## Jcad – Junctional cadherin 5-associated protein in Mus musculus

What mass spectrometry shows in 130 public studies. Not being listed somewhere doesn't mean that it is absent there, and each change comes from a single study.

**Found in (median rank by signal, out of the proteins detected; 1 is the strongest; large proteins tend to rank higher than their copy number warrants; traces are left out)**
- brain endothelial cells; rank 610 of 3700 (6 studies, 240 to 1600)
- forebrain; rank 1100 of 7600 (1 study)
- cerebral microvessels; rank 630 of 2300 (1 study)
- cortical GFP-negative cells; rank 740 of 3200 (1 study)
- glomeruli; rank 1400 of 9700 (1 study)
- glomerular endothelial cells; rank 1100 of 4000 (1 study)
- orthotopic ovarian tumor; rank 580 of 930 (1 study)
- bEnd.3 cells; rank 1600 of 5600 (1 study)
- lung; rank 1700 of 6300 (15 studies, middle half 1200 to 2300)
- liver sinusoidal endothelial cells; rank 1900 of 6500 (1 study)
- kidney glomerulus; rank 2200 of 8800 (1 study)
- cerebral cortex; rank 1900 of 6600 (5 studies, 1700 to 3700)
- nucleus accumbens; rank 1100 of 1600 (1 study)
- subcutaneous adipose tissue; rank 2700 of 8700 (1 study)
- visceral adipose tissue; rank 2800 of 8700 (1 study)
- liver endothelial cells; rank 2100 of 4100 (1 study)
- brown adipose tissue; rank 2600 of 6000 (3 studies, 1800 to 3300)
- prefrontal cortex; rank 2600 of 6200 (3 studies, 2100 to 2800)
- nucleus pulposus; rank 2200 of 4300 (1 study)
- striatum; rank 2600 of 5700 (5 studies, 1000 to 3900)
- hepatoma cells; rank 3400 of 8600 (1 study)
- fetal liver HSPCs; rank 2300 of 3800 (1 study)
- NIH-3T3 cells; rank 2900 of 5700 (1 study)
- dorsal root ganglion; rank 3600 of 8800 (2 studies, 2900 to 4200)
- brain; rank 3000 of 6000 (18 studies, middle half 2500 to 3600)
- glomerulus; rank 3200 of 6300 (3 studies, 1800 to 3700)
- cortical neurons; rank 3700 of 8600 (1 study)
- heart; rank 2900 of 5200 (6 studies, 1600 to 4300)
- epididymal white adipose tissue; rank 3300 of 6200 (3 studies, 3200 to 3500)
- GT1-7 cells; rank 2700 of 4200 (1 study)
- skeletal muscle; rank 3500 of 6100 (2 studies, 1900 to 5100)
- hippocampus; rank 3400 of 5500 (7 studies, 1400 to 4700)
- diaphragm; rank 3600 of 6100 (1 study)
- lung tumor; rank 3400 of 5500 (1 study)
- testis; rank 4100 of 7800 (4 studies, 700 to 4900)
- spinal cord; rank 3800 of 6900 (1 study)
- subcutaneous white adipose tissue; rank 3900 of 6900 (2 studies)
- fibroblasts; rank 4200 of 7900 (1 study)
- pancreas; rank 4200 of 7900 (1 study)
- embryonic fibroblasts; rank 4300 of 8200 (5 studies, 3300 to 4800)
- lung fibroblasts; rank 4100 of 7100 (1 study)
- kidney; rank 4600 of 8700 (2 studies, 4600 to 4700)
- gonadal adipose tissue; rank 4100 of 6400 (1 study)
- thoracic aorta; rank 4600 of 7900 (1 study)
- podocytes; rank 4600 of 7400 (1 study)
- adipose tissue; rank 4400 of 6500 (1 study)
- thalamus; rank 5200 of 8800 (1 study)
- round spermatids; rank 4800 of 7000 (1 study)
- sciatic nerve; rank 4800 of 7000 (3 studies, 4300 to 4800)
- Hepa 1-6 cells; rank 5200 of 7800 (1 study)

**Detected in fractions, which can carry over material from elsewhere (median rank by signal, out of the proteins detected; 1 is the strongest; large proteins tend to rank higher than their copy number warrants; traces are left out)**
- cerebral cortex, synaptoneurosomes; rank 1300 of 8600 (1 study)
- lung, nuclear extract; rank 1200 of 7400 (1 study)
- brain microvessels, microvascular fragments; rank 1700 of 9100 (1 study)
- embryonic stem cells, chromatin; rank 2400 of 7900 (1 study)

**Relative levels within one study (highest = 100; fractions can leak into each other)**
- glomerular endothelial cells 100
- brain 100, kidney 60, liver 51
- lung 100, heart 40, skeletal muscle 38, brain 37, down to large intestine 14
- dorsal root ganglion 100, sciatic nerve 47, dorsal spinal cord 27

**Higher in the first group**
- 5 uM corticosterone (24 h) vs medium control [mouse brain endothelial bEnd.3 cells]: 1.5-fold (n=5)
- Compound 27 Elovl1 inhibitor (5 days) vs vehicle [cytoplasmic fraction of bone marrow cells from INR leukemic mice co-cultured with bone marrow endothelial cells]: 1.5-fold (n=3)
- 4 weeks vs 1 week of age [brain of C57BL/6J mice]: 2.3-fold (n=9)
- T-cadherin siRNA vs control siRNA [C2C12 mouse myotubes]: 1.6-fold (n=4)
- high-fat diet-induced obesity vs chow-fed control [inguinal white adipose tissue of adult male C57BL/6J mice]: 2-fold (n=5)
- high-fat diet, L-NAME and chronic hypoxia vs standard chow diet [right ventricle of adult mice]: 1.5-fold (n=4)
- chronic hypoxia vs standard chow diet (normoxia) [right ventricle of adult mice]: 1.5-fold (n=4)
- chronic hypoxia added to high-fat diet and L-NAME vs high-fat diet and L-NAME alone [right ventricle of adult mice]: 1.7-fold (n=5)
- round spermatids vs late diplotene spermatocytes [sorted male germ cells from mouse testis]: 1.7-fold (n=3)
- pathogenic Th2 (TSLP + anti-GITR) vs classical Th2 polarisation, in HDAC1 knockout cells [in vitro polarised CD4+ T cells from spleen and lymph nodes of mice]: 1.7-fold (n=4)

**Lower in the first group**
- 4 weeks vs 1 week of age [kidney of C57BL/6J mice]: 1.6-fold (n=10)
- Slc6a6 (TauT) knockout vs wild type [Lin-negative leukemia stem cells sorted from spleens of leukemic mice]: 2-fold (n=5)
- Ndufs4 knockout vs non-targeting control [allograft tumors of mouse melanoma cells grown in C57BL/6 mice]: 1.4-fold (n=4)
- early diplotene vs late pachytene spermatocytes [sorted male germ cells from mouse testis]: 2.2-fold (n=3)

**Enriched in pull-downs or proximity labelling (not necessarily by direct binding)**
- Homer1 turboID vs cytosolic turboID [streptavidin pull-downs of biotinylated proteins from mouse cortical neurons]: 2.4-fold (n=2)
- PSD95 turboID vs no turboID [streptavidin pull-downs of biotinylated proteins from mouse cortical neurons]: 9.2-fold (n=2)
- PSD95 intrabody-TurboID vs control TurboID, wild-type mice, 1 month [biotinylated proteins captured from hippocampal CA1 pyramidal neurons of mice]: 2.8-fold (n=4)
- PSD95 intrabody-TurboID vs control TurboID, AppNL-G-F mice, 1 month [biotinylated proteins captured from hippocampal CA1 pyramidal neurons of mice]: 2.4-fold (n=4)
- PSD95 intrabody-TurboID vs control TurboID, wild-type mice, 6 months [biotinylated proteins captured from hippocampal CA1 pyramidal neurons of mice]: 3-fold (n=4)
- PSD95 intrabody-TurboID vs control TurboID, AppNL-G-F mice, 6 months [biotinylated proteins captured from hippocampal CA1 pyramidal neurons of mice]: 2.7-fold (n=4); this study has 2 more such comparisons
- BirA*-palladin proximity labelling vs BirA* control [streptavidin pull-downs of biotinylated proteins from mouse im-PSC-C2 pancreatic fibroblasts]: quantified only in Palladin bait (n=3)
- BirA*-zyxin proximity labelling vs BirA* control [streptavidin pull-downs of biotinylated proteins from mouse im-PSC-C2 pancreatic fibroblasts]: quantified only in Zyxin bait (n=3)
- TRF2 ChIP vs IgG ChIP [ChIP pull-downs of crosslinked chromatin from mouse liver]: quantified only in TRF2 ChIP (n=4)
- BMAL1 pull-down vs IgG control, ZT4 [chromatin immunoprecipitates from formaldehyde-crosslinked lung of C57BL/6N mice]: 17-fold (n=3)
- CLOCK pull-down vs IgG control, ZT4 [chromatin immunoprecipitates from formaldehyde-crosslinked lung of C57BL/6N mice]: 69-fold (n=3)
- BMAL1 pull-down vs IgG control, ZT7 [chromatin immunoprecipitates from formaldehyde-crosslinked lung of C57BL/6N mice]: 11-fold (n=3)
- CLOCK pull-down vs IgG control, ZT7 [chromatin immunoprecipitates from formaldehyde-crosslinked lung of C57BL/6N mice]: 18-fold (n=3)
- p100-AmotL2 BioID vs empty vector BioID, both with biotin [biotin-treated BioID pull-downs from mouse MS1 endothelial cells]: quantified only in p100-AmotL2 (n=3)
- p60-AmotL2 BioID vs empty vector BioID, both with biotin [biotin-treated BioID pull-downs from mouse MS1 endothelial cells]: quantified only in p60-AmotL2 (n=3)
- 3XFLAG-YAP pull-down vs 3XFLAG-Ruby pull-down [anti-FLAG pull-downs from conditionally immortalized mouse podocytes (hsMPs) expressing 3XFLAG-tagged protein]: quantified only in YAP bait (n=5)
- 3XFLAG-TAZ pull-down vs 3XFLAG-Ruby pull-down [anti-FLAG pull-downs from conditionally immortalized mouse podocytes (hsMPs) expressing 3XFLAG-tagged protein]: quantified only in TAZ bait (n=5)
- PSD-targeted TurboID vs no TurboID [streptavidin pull-downs from somatosensory cortex of Tlx3-Cre mice (layer 5 IT neurons)]: quantified only in Tlx3 PSD (n=2)
- PSD-targeted TurboID vs no TurboID [streptavidin pull-downs from somatosensory cortex of Sim1-Cre mice (layer 5 PT neurons)]: quantified only in Sim1 PSD (n=2)

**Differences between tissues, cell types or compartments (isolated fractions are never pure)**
- isolated brain endothelial cells vs full brain tissue [Mus musculus]: 100-fold higher (n=4)
- dorsal spinal cord vs dorsal root ganglia [Mus musculus]: 3.7-fold lower (n=6)
- kidney vs brain [Mus musculus]: 1.7-fold lower (n=2)
- liver vs brain [Mus musculus]: 2-fold lower (n=2)
- lung vs liver, ZT7 [Mus musculus nuclear extract]: 10-fold higher (n=3)
- lung vs liver, ZT10 [Mus musculus nuclear extract]: 24-fold higher (n=3)
- mesangial cells vs endothelial cells [Mus musculus]: quantified only in endothelial (n=5)

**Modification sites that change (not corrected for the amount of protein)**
- S1027 phosphorylation (Q5DTX6): dexamethasone vs untreated, both unstimulated [mouse 3T3-L1 adipocytes differentiated in culture]: 3.2-fold higher (n=4)
- S1027 phosphorylation (Q5DTX6): TrkC D240A;D242A knock-in vs wild type [cortex of 4-6 week-old mice]: 1.4-fold lower (n=4)
- S1165 phosphorylation (Q5DTX6): chronic insulin vs untreated, both insulin-stimulated [mouse 3T3-L1 adipocytes differentiated in culture]: 2.5-fold higher (n=4)
- S1234 phosphorylation (Q5DTX6): dexamethasone vs untreated, both unstimulated [mouse 3T3-L1 adipocytes differentiated in culture]: 3.9-fold higher (n=4)
- S1234 phosphorylation (Q5DTX6): day 3 vs day 1 after plating, Erk1 R84S [mouse NIH3T3 cell clones stably expressing human Erk1]: 2.3-fold higher (n=3)
- S1234 phosphorylation (Q5DTX6): BVD-523 vs no inhibitor, Erk1 R84S, day 3 [mouse NIH3T3 cell clones stably expressing human Erk1]: 2.7-fold lower (n=3)
- S1245 phosphorylation (Q5DTX6): chronic insulin vs untreated, both insulin-stimulated [mouse 3T3-L1 adipocytes differentiated in culture]: 3.8-fold higher (n=4)
- S1245 phosphorylation (Q5DTX6): chronic insulin vs untreated, both unstimulated [mouse 3T3-L1 adipocytes differentiated in culture]: 2.9-fold higher (n=4)
- S1248 phosphorylation (Q5DTX6): BCNU and auranofin (2 h) vs untreated, both without insulin [3T3-L1 adipocytes differentiated in culture from fibroblasts]: 2.3-fold lower (n=4)
- S1248 phosphorylation (Q5DTX6): BCNU and auranofin (2 h) vs untreated, both stimulated with insulin [3T3-L1 adipocytes differentiated in culture from fibroblasts]: 3-fold lower (n=4)
- S1248 phosphorylation (Q5DTX6): insulin (100 nM, 10 min) vs no insulin, in dexamethasone-treated cells [mouse 3T3-L1 adipocytes differentiated in culture]: 1.6-fold lower (n=4)
- S1248 phosphorylation (Q5DTX6): chronic insulin vs untreated, both insulin-stimulated [mouse 3T3-L1 adipocytes differentiated in culture]: 4.1-fold higher (n=4)
- S1248 phosphorylation (Q5DTX6): chronic insulin vs untreated, both unstimulated [mouse 3T3-L1 adipocytes differentiated in culture]: 2.5-fold higher (n=4)
- S1248 phosphorylation (Q5DTX6): Fgfr2 lacking exon 18 overexpression vs GFP [mouse NMuMG mammary epithelial cells stably expressing the indicated construct]: quantified only in Fgfr2-dE18 (n=4)
- S351 phosphorylation (Q5DTX6): chronic insulin vs untreated, both insulin-stimulated [mouse 3T3-L1 adipocytes differentiated in culture]: 2.4-fold higher (n=4)
- S693 phosphorylation (Q5DTX6): day 3 vs day 1 after plating, Erk1 R84H [mouse NIH3T3 cell clones stably expressing human Erk1]: 2.7-fold higher (n=3)
- S698 phosphorylation (Q5DTX6): dexamethasone vs untreated, both unstimulated [mouse 3T3-L1 adipocytes differentiated in culture]: 8-fold lower (n=4)
- S754 phosphorylation (Q5DTX6): 24 h of epiblast-like cell induction vs untreated [mouse embryonic stem cells (E14TG2a) differentiated towards epiblast-like cells]: 4.9-fold lower (n=4)
- S756 phosphorylation (Q5DTX6): chronic insulin vs untreated, both insulin-stimulated [mouse 3T3-L1 adipocytes differentiated in culture]: 3.7-fold higher (n=4)
- S756 phosphorylation (Q5DTX6): chronic insulin vs untreated, both unstimulated [mouse 3T3-L1 adipocytes differentiated in culture]: 3-fold higher (n=4)
- S756 phosphorylation (Q5DTX6): TNF vs untreated, both unstimulated [mouse 3T3-L1 adipocytes differentiated in culture]: 2-fold higher (n=4)
- S768 phosphorylation (Q5DTX6): chronic insulin vs untreated, both insulin-stimulated [mouse 3T3-L1 adipocytes differentiated in culture]: 3.7-fold higher (n=4)
- S768 phosphorylation (Q5DTX6): BVD-523 vs no inhibitor, Erk1 R84S, day 3 [mouse NIH3T3 cell clones stably expressing human Erk1]: 3.5-fold lower (n=3)
- S941 phosphorylation (Q5DTX6): chronic insulin vs untreated, both insulin-stimulated [mouse 3T3-L1 adipocytes differentiated in culture]: 3.6-fold higher (n=4)
- S941 phosphorylation (Q5DTX6): chronic insulin vs untreated, both unstimulated [mouse 3T3-L1 adipocytes differentiated in culture]: 2.8-fold higher (n=4)
- S954 phosphorylation (Q5DTX6): chronic insulin vs untreated, both insulin-stimulated [mouse 3T3-L1 adipocytes differentiated in culture]: 3.6-fold higher (n=4)
- S954 phosphorylation (Q5DTX6): chronic insulin vs untreated, both unstimulated [mouse 3T3-L1 adipocytes differentiated in culture]: 2.8-fold higher (n=4)
- S980 phosphorylation (Q5DTX6): full-length Fgfr2 overexpression vs GFP [mouse NMuMG mammary epithelial cells stably expressing the indicated construct]: 2.1-fold higher (n=4)
- S980 phosphorylation (Q5DTX6): Fgfr2 lacking exon 18 overexpression vs GFP [mouse NMuMG mammary epithelial cells stably expressing the indicated construct]: 1.8-fold higher (n=4)
- S980 phosphorylation (Q5DTX6): Fgfr2 lacking exon 18 fused to Bicc1 vs full-length Fgfr2 fused to Bicc1 [mouse NMuMG mammary epithelial cells stably expressing the indicated construct]: 1.5-fold higher (n=3)
- T1001 phosphorylation (Q5DTX6): chronic insulin vs untreated, both insulin-stimulated [mouse 3T3-L1 adipocytes differentiated in culture]: 5.3-fold higher (n=4)
- T484 and/or S486 phosphorylation (Q5DTX6): chronic insulin vs untreated, both insulin-stimulated [mouse 3T3-L1 adipocytes differentiated in culture]: 2.9-fold higher (n=4)
- T484 and/or S486 phosphorylation (Q5DTX6): chronic insulin vs untreated, both unstimulated [mouse 3T3-L1 adipocytes differentiated in culture]: 2.7-fold higher (n=4)
- T484 and/or S486 phosphorylation (Q5DTX6): day 3 vs day 1 after plating, Erk1 R84H [mouse NIH3T3 cell clones stably expressing human Erk1]: 1.7-fold higher (n=3)
- T999 phosphorylation (Q5DTX6): chronic insulin vs untreated, both insulin-stimulated [mouse 3T3-L1 adipocytes differentiated in culture]: 7.1-fold higher (n=4)
- Y113 phosphotyrosine (Q5DTX6): Fgfr2 lacking exon 18 vs full-length Fgfr2 [mouse NMuMG mammary epithelial cells stably expressing the indicated construct]: quantified only in Fgfr2-FL (n=3)
- Y296 phosphotyrosine (Q5DTX6): Fgfr2 lacking exon 18 vs full-length Fgfr2 [mouse NMuMG mammary epithelial cells stably expressing the indicated construct]: 2.7-fold lower (n=3)